== Bacteroides thetaiotaomicron BT_4005 (NigD-like protein) [Q8A0L6] ==

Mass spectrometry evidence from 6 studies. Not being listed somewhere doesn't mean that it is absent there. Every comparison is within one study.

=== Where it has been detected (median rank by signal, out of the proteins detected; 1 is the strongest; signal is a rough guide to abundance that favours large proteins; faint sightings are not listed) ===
- cultured cells | no. 820 of 1900 (3 studies, 790 to 1100)

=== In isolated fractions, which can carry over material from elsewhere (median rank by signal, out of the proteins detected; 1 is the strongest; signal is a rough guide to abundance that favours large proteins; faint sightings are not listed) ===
- cultured cells, outer membrane vesicles | no. 93 of 760 (1 study)
- cultured cells, membranes | no. 780 of 3200 (1 study)

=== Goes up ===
- total membrane fraction of Bacteroides thetaiotaomicron VPI-5482 cultured anaerobically in rich medium | bamH deletion vs wild type | 1.6x (n=3)
- Bacteroides thetaiotaomicron grown anaerobically in mGAM medium | co-culture with Agathobacter rectalis vs mono-culture | 2.2x (n=4)
- whole cells of Bacteroides thetaiotaomicron VPI-5482 | BT1221 (G6PDH) deletion vs wild type | 2.3x (n=6)
- whole cells of Bacteroides thetaiotaomicron VPI-5482 | rokA (glucokinase) deletion vs wild type | 1.8x (n=5)

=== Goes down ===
- outer membrane vesicles from cultures of Bacteroides thetaiotaomicron VPI-5482 | glucose-6-phosphate dehydrogenase (BT1221) deletion vs wild type | 1.7x (n=5)
- whole cells of Bacteroides thetaiotaomicron VPI-5482 | rokA deletion in ppGpp0 background vs ppGpp0 alone | 2.3x (n=6)